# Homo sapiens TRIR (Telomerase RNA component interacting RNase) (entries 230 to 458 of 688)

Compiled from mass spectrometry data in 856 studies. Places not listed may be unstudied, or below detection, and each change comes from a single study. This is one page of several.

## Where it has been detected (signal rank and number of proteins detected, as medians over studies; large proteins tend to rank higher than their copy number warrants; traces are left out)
- mesangial cells | no. 2200 of 6800 (1 study)
- JSQ-3 cells | no. 1500 of 3300 (1 study)
- HK-2 cells (Homo sapiens with Severe acute respiratory syndrome coronavirus 2) | no. 1800 of 4300 (1 study)
- iPSC-derived astrocytes (Homo sapiens with JC polyomavirus) | no. 2300 of 7600 (1 study)
- H9 embryonic stem cells | no. 1800 of 4600 (1 study)
- LNCaP-abl cells | no. 1200 of 1900 (1 study)
- HT-1080 cells | no. 2200 of 6600 (4 studies, 1100 to 5100)
- SK-N-SH cells (Homo sapiens with Severe acute respiratory syndrome coronavirus 2) | no. 1900 of 4600 (1 study)
- naive T cells | no. 2000 of 5400 (1 study)
- pancreatic neuroendocrine neoplasm | no. 2300 of 7000 (1 study)
- H441 cells | no. 2400 of 7600 (3 studies, 1500 to 3400)
- HGEK-16 gingival keratinocytes | no. 1500 of 3100 (1 study)
- KBM-7 cells | no. 2400 of 7500 (1 study)
- iPSC-derived midbrain dopaminergic neurons | no. 2300 of 6800 (2 studies, 1800 to 2700)
- QBI-293 cells | no. 2300 of 7000 (1 study)
- CD8+ T cells | no. 1500 of 2800 (2 studies, 1400 to 1500)
- ovarian carcinoma | no. 1900 of 4400 (1 study)
- HGEK-16 gingival keratinocytes (Homo sapiens with Aggregatibacter aphrophilus with Aggregatibacter actinomycetemcomitans) | no. 1600 of 3300 (1 study)
- mature monocyte-derived dendritic cells | no. 1700 of 3800 (1 study)
- CaOV3 cells | no. 2000 of 5000 (1 study)
- mammary xenograft tumor (Homo sapiens with Mus musculus) | no. 2500 of 8100 (1 study)
- SK-BR-3 cells | no. 2100 of 5700 (2 studies, 560 to 3700)
- ES-2 cells | no. 2000 of 4800 (1 study)
- Burkitt lymphoma tumor | no. 2000 of 4900 (1 study)
- A375 cells | no. 2200 of 6000 (13 studies, middle half 1300 to 2600)
- conventional CD4+ T cells | no. 1500 of 3000 (1 study)
- mature monocyte-derived dendritic cells (Homo sapiens with human herpesvirus 1) | no. 1700 of 3800 (1 study)
- head and neck squamous cell carcinoma tumor | no. 2700 of 9200 (1 study)
- HFF-1 cells | no. 2300 of 6500 (2 studies, 2200 to 2400)
- A431/CCKBR cells | no. 1700 of 3500 (1 study)
- CD3+ T cells | no. 1600 of 3100 (1 study)
- A549 cells | no. 2300 of 6700 (18 studies, middle half 1500 to 2600)
- MD55A3 cells | no. 2500 of 7700 (1 study)
- low-grade serous ovarian carcinoma cell lines | no. 2100 of 5500 (1 study)
- HCT116 cells | no. 2100 of 5400 (28 studies, middle half 1800 to 2300)
- U-87 MG cells | no. 2600 of 7900 (2 studies)
- MEG-01 cells | no. 2500 of 7300 (2 studies, 2200 to 2800)
- Panc 10.05 cells | no. 2100 of 5500 (1 study)
- HEL cells | no. 2200 of 5500 (1 study)
- A-498 cells | no. 2100 of 5300 (2 studies, 2000 to 2200)
- AsPC-1 cells | no. 2400 of 6700 (1 study)
- ALL-SIL cells | no. 1700 of 3300 (1 study)
- Kasumi-1 cells | no. 2000 of 4500 (3 studies, 1600 to 2700)
- bone marrow mesenchymal stem cells | no. 2400 of 7100 (1 study)
- SUP-T1 cells | no. 1500 of 2700 (2 studies, 940 to 2100)
- chronic lymphocytic leukemia cells | no. 1900 of 4000 (2 studies, 1100 to 2600)
- iPSC-derived neural cells | no. 2700 of 8300 (1 study)
- differentiated neural progenitor cells | no. 2300 of 5900 (1 study)
- THP-1 macrophages | no. 2100 of 5200 (8 studies, middle half 1900 to 3100)
- SKOV3-IP1 cells | no. 2300 of 6300 (1 study)
- peripheral blood AML blasts | no. 2200 of 5500 (1 study)
- HEK293A cells | no. 2000 of 4400 (1 study)
- HEL92.1.7 cells | no. 2300 of 5800 (1 study)
- SD-1 cells | no. 2200 of 5700 (1 study)
- activated CD4+ T cells | no. 1700 of 3400 (1 study)
- K562 cells | no. 2500 of 7000 (15 studies, middle half 1300 to 3100)
- PEER cells | no. 1700 of 3400 (1 study)
- RPE1 cells | no. 2000 of 4600 (3 studies, 1900 to 2600)
- Calu-3 cells (Homo sapiens with Severe acute respiratory syndrome coronavirus 2) | no. 2600 of 7400 (3 studies, 2400 to 3200)
- MDA-MB-468 cells | no. 2300 of 5600 (5 studies, 1600 to 3100)
- bone marrow plasma cells | no. 2000 of 4400 (2 studies, 1600 to 2300)
- AMO-1 cells | no. 2200 of 5300 (1 study)
- Caco-2 cells | no. 2300 of 6000 (4 studies, 1700 to 3200)
- ECRF24 cells | no. 1700 of 3300 (1 study)
- CCRF-CEM cells | no. 1800 of 3600 (1 study)
- A549 cells (Homo sapiens with Influenza A virus) | no. 2500 of 7100 (4 studies, 2200 to 3900)
- monocyte-derived mature dendritic cells (Homo sapiens with Human alphaherpesvirus 1) | no. 1900 of 3900 (1 study)
- HGEK-16 gingival keratinocytes (Homo sapiens with Aggregatibacter aphrophilus) | no. 1800 of 3300 (1 study)
- pericytes (Homo sapiens with Severe acute respiratory syndrome coronavirus 2) | no. 2500 of 6500 (1 study)
- peripheral blood leukocytes | no. 2000 of 4100 (1 study)
- SUM159PT cells | no. 2300 of 5600 (5 studies, 1500 to 3300)
- A549 cells (Homo sapiens with Severe acute respiratory syndrome coronavirus 2) | no. 2000 of 4100 (4 studies, 1800 to 2400)
- dermal lymphatic endothelial cells | no. 2100 of 4600 (1 study)
- DLD-1 cells | no. 2100 of 4600 (7 studies, 1600 to 2300)
- iPSC-derived cardiomyocytes | no. 2500 of 6500 (3 studies, 1700 to 4300)
- bladder cancer cell lines | no. 2200 of 4900 (1 study)
- MOLT-16 cells | no. 1800 of 3400 (1 study)
- foreskin fibroblasts | no. 2200 of 4900 (2 studies, 1600 to 2700)
- monocyte-derived mature dendritic cells | no. 1900 of 3900 (1 study)
- Caco-2 cells (Homo sapiens with Severe acute respiratory syndrome coronavirus 2) | no. 2200 of 5100 (4 studies, 1600 to 2600)
- P12-ICHIKAWA cells | no. 1800 of 3300 (1 study)
- THP-1 cells (Homo sapiens with Mycobacterium marinum) | no. 1700 of 3100 (1 study)
- bronchial epithelial cells | no. 1900 of 3600 (2 studies, 960 to 2800)
- JJN-3 cells | no. 2900 of 8400 (1 study)
- induced regulatory T cells | no. 1900 of 3500 (1 study)
- DKFZ-BT40 cells | no. 2400 of 5600 (1 study)
- NT2-D1 cells | no. 2200 of 4800 (1 study)
- Huh7 cells (Homo sapiens with Severe acute respiratory syndrome coronavirus 2) | no. 2400 of 5900 (2 studies, 2200 to 2700)
- Hs 578T cells | no. 2400 of 5600 (2 studies, 1900 to 2900)
- BJ-5ta cells | no. 2500 of 6400 (1 study)
- melanoma | no. 2700 of 7300 (3 studies, 2700 to 4300)
- KARPAS-45 cells | no. 1800 of 3400 (1 study)
- pericytes (Homo sapiens with Human immunodeficiency virus 1 with Severe acute respiratory syndrome coronavirus 2) | no. 2600 of 6500 (1 study)
- uterine fluid | no. 1600 of 2400 (1 study)
- gastric cancer cell lines | no. 2800 of 7500 (1 study)
- thymus | no. 1800 of 3100 (1 study)
- WaGa cells (Homo sapiens with Merkel cell polyomavirus) | no. 2100 of 4200 (1 study)
- brainstem organoids | no. 1800 of 3000 (1 study)
- mature monocyte-derived dendritic cells (Homo sapiens with human herpesvirus 2) | no. 2000 of 3800 (1 study)
- Caki-2 cells | no. 1800 of 3300 (1 study)
- cervical squamous cell carcinoma cells | no. 2600 of 6300 (1 study)
- CD4+CCR6+ T cells | no. 2300 of 5000 (1 study)
- low-density neutrophils | no. 1800 of 3200 (1 study)
- THP-1 cells (Homo sapiens with Semliki Forest virus) | no. 2300 of 4900 (1 study)
- monocyte-derived mature dendritic cells (Homo sapiens with Human alphaherpesvirus 2) | no. 2000 of 3900 (1 study)
- neutrophils | no. 1800 of 3000 (3 studies, 210 to 3100)
- colon | no. 2200 of 4600 (4 studies, 2000 to 3100)
- metastatic pancreatic ductal adenocarcinoma tumor | no. 2700 of 7000 (1 study)
- skin tumor | no. 2600 of 6500 (1 study)
- cerebral organoids | no. 2600 of 6500 (6 studies, 1500 to 3600)
- U2OS cells | no. 2800 of 7500 (8 studies, middle half 2600 to 3200)
- OECM-1 cells | no. 2700 of 6700 (1 study)
- K029A cells | no. 2600 of 6600 (1 study)
- 451Lu cells | no. 2000 of 4000 (1 study)
- Caki-1 cells | no. 1900 of 3400 (1 study)
- coronary artery endothelial cells | no. 2200 of 4700 (3 studies, 2000 to 2600)
- brain microvascular endothelial cells | no. 2500 of 5900 (2 studies, 2200 to 2800)
- A375R cells | no. 2500 of 5600 (1 study)
- SGBS preadipocytes | no. 1700 of 2600 (1 study)
- KYSE-270 cells | no. 3000 of 8300 (1 study)
- RCC4 cells | no. 2600 of 6300 (1 study)
- acute myeloid leukemia cells | no. 2100 of 4300 (1 study)
- induced pluripotent stem cells | no. 2900 of 7800 (12 studies, middle half 1800 to 3500)
- hTERT RPE-1 cells | no. 2800 of 7100 (3 studies, 1400 to 4400)
- brain organoids (Homo sapiens with Oropouche virus) | no. 2400 of 5200 (1 study)
- HFFF-TERT fibroblasts (Homo sapiens with Vaccinia virus) | no. 2800 of 6900 (2 studies, 2600 to 2900)
- MRC-5 cells | no. 2300 of 4700 (2 studies, 1600 to 3000)
- SW48 cells | no. 1900 of 3400 (1 study)
- LS174T cells | no. 2300 of 4700 (2 studies, 2200 to 2300)
- Calu-3 cells | no. 2900 of 7400 (2 studies, 2700 to 3100)
- AGS cells | no. 2400 of 5300 (3 studies, 2400 to 2900)
- colon organoids | no. 2900 of 7500 (1 study)
- Ewing sarcoma xenograft tumors (Homo sapiens with Mus musculus) | no. 2500 of 5600 (1 study)
- WM239A cells | no. 2800 of 7200 (1 study)
- MDA-MB-231-LM2 cells | no. 2500 of 5600 (1 study)
- OVCAR-8 cells | no. 2700 of 6300 (2 studies, 2300 to 3100)
- vertebra | no. 2600 of 5700 (1 study)
- liver | no. 2400 of 5000 (8 studies, middle half 2100 to 2800)
- ChiPS4 cells | no. 2100 of 3900 (1 study)
- induced neurons | no. 3000 of 7600 (3 studies, 1100 to 5300)
- iPSC-derived cardiomyocyte differentiation culture | no. 2200 of 4400 (1 study)
- cardiac organoids | no. 2800 of 6600 (1 study)
- OKF6/TERT1 cells | no. 2200 of 4100 (1 study)
- lung | no. 2600 of 5800 (5 studies, 1600 to 4000)
- breast | no. 2600 of 5900 (1 study)
- cultured cancer cells | no. 3200 of 8300 (1 study)
- Expi293F cells | no. 2000 of 3400 (1 study)
- pancreatic cancer cell lines | no. 2100 of 3500 (1 study)
- aortic smooth muscle cells | no. 2500 of 5300 (1 study)
- NIH:OVCAR-3 cells | no. 2500 of 4900 (1 study)
- KGN cells | no. 2300 of 4200 (2 studies, 2200 to 2400)
- HFFF-TERT fibroblasts | no. 2900 of 6900 (2 studies, 2700 to 3100)
- choroid plexus organoids | no. 2800 of 6300 (1 study)
- peripheral blood leukemia cells | no. 2600 of 5600 (3 studies, 2100 to 2900)
- OCI-AML3 cells | no. 2300 of 4300 (3 studies, 1900 to 2400)
- OMM2.3 cells | no. 2000 of 3300 (1 study)
- MelJuSo cells | no. 2500 of 5000 (2 studies, 2000 to 3000)
- HGEK-16 gingival keratinocytes (Homo sapiens with Aggregatibacter actinomycetemcomitans) | no. 2000 of 3300 (1 study)
- HMy2.C1R cells | no. 3100 of 7700 (1 study)
- MRC-5 cells (Homo sapiens with Simian adenovirus Y25 with Severe acute respiratory syndrome coronavirus 2) | no. 2700 of 5900 (1 study)
- SK-N-SH cells | no. 2100 of 3300 (1 study)
- MUTZ-3 cells | no. 2300 of 4200 (1 study)
- RH36 cells | no. 2400 of 4300 (1 study)
- LOUCY cells | no. 2200 of 3600 (1 study)
- osteoblasts | no. 3000 of 7100 (1 study)
- MDA-MB-415 cells | no. 2300 of 4000 (1 study)
- 1BR3-hTERT cells | no. 3100 of 7400 (1 study)
- cortical organoids | no. 2500 of 4900 (1 study)
- HPAC cells | no. 2800 of 6100 (1 study)
- cultured adipocytes | no. 2800 of 6000 (1 study)
- giant cell tumor of bone cells | no. 3100 of 7000 (1 study)
- lung adenocarcinoma cells | no. 3100 of 7100 (2 studies, 1800 to 4400)
- pancreatic islets | no. 2700 of 5200 (2 studies, 2200 to 3100)
- colon mucosa | no. 2400 of 4200 (1 study)
- U251 cells | no. 3000 of 6600 (2 studies, 2900 to 3100)
- Mast97 cells | no. 3400 of 8700 (1 study)
- SK-N-SH cells (Homo sapiens with West Nile virus) | no. 2100 of 3200 (1 study)
- iPSC-derived neurons | no. 3100 of 6900 (5 studies, 2000 to 4700)
- HBEC3-KT cells | no. 2500 of 4600 (1 study)
- keratinocytes | no. 2400 of 4200 (1 study)
- NCI-H1568 cells | no. 3100 of 7200 (1 study)
- MAST109 cells | no. 3500 of 8700 (1 study)
- OCI-Ly1 cells | no. 3300 of 7900 (1 study)
- ACHN cells | no. 2200 of 3400 (1 study)
- nasal epithelium ALI culture | no. 2500 of 4300 (1 study)
- HPB-ALL cells | no. 2100 of 3200 (1 study)
- H226 cells | no. 2100 of 3100 (1 study)
- umbilical vein endothelial cells | no. 2800 of 5400 (5 studies, 940 to 3700)
- TIG-3 cells | no. 3100 of 6700 (1 study)
- iPSC-derived astrocytes | no. 3000 of 6100 (2 studies, 2600 to 3300)
- exocrine pancreas | no. 2900 of 5800 (2 studies, 2600 to 3200)
- cultured breast cell line | no. 3200 of 6900 (1 study)
- nasal epithelium ALI culture (Homo sapiens with Severe acute respiratory syndrome coronavirus 2) | no. 2500 of 4300 (1 study)
- gingival fibroblasts (Homo sapiens with Human alphaherpesvirus 1) | no. 2800 of 5200 (1 study)
- DKFZ-BT66 cells | no. 2900 of 5700 (1 study)
- HUVEC-CS cells | no. 3000 of 5900 (1 study)
- AML cells | no. 2900 of 5700 (3 studies, 2400 to 3200)
- skin fibroblasts | no. 2800 of 5100 (4 studies, 1300 to 3500)
- RPTEC/TERT1 cells | no. 2200 of 3300 (2 studies, 1700 to 2800)
- AML blasts | no. 3000 of 5800 (2 studies, 2000 to 3900)
- A549 cells (Homo sapiens with Human adenovirus C serotype 5) | no. 2900 of 5600 (1 study)
- KCNR cells | no. 3600 of 8700 (1 study)
- HFFF-TERT fibroblasts (Homo sapiens with Human betaherpesvirus 5) | no. 3400 of 7800 (1 study)
- H460 cells | no. 3200 of 6500 (1 study)
- DU145 cells | no. 3100 of 6200 (2 studies, 2800 to 3300)
- HSMM-C3 cells | no. 2500 of 4100 (1 study)
- endometrium | no. 2500 of 4000 (1 study)
- A673 cells | no. 3100 of 5900 (2 studies, 2800 to 3400)
- pancreatic duct-like organoids | no. 2600 of 4200 (1 study)
- medulloblastoma | no. 3500 of 7700 (2 studies, 2600 to 4400)
- ovarian clear cell carcinoma cells | no. 3100 of 6100 (1 study)
- NCI-H1650 cells | no. 2300 of 3300 (1 study)
- bronchial epithelial cells (Homo sapiens with Severe acute respiratory syndrome-related coronavirus) | no. 2900 of 5400 (1 study)
- meibomian gland carcinoma cells | no. 2500 of 3800 (1 study)
- kidney | no. 2400 of 3700 (2 studies, 2000 to 2900)
- prostate cancer organoids | no. 3400 of 7100 (1 study)
- HCC1937 cells | no. 2600 of 4100 (1 study)
- dermal microvascular endothelial cells | no. 3300 of 6700 (2 studies, 3000 to 3600)
- LNCaP cells | no. 3300 of 6700 (3 studies, 1800 to 3700)
- LGG275 astrocytoma cells | no. 3000 of 5300 (1 study)
- MCF10A cells | no. 3300 of 6800 (6 studies, 1900 to 4000)
- HCCLM3 cells | no. 3100 of 5800 (1 study)
- COR-L24 cells | no. 3700 of 8500 (1 study)
- HPAF-II cells | no. 2900 of 4900 (1 study)
- TT cells | no. 3700 of 8100 (1 study)
- EGI-1 cells | no. 3100 of 5800 (1 study)
- bronchial epithelial cells (Homo sapiens with Severe acute respiratory syndrome coronavirus 2) | no. 3000 of 5400 (1 study)
- Capan-2 cells | no. 2900 of 4900 (1 study)
- nasal mucosa | no. 2600 of 4000 (1 study)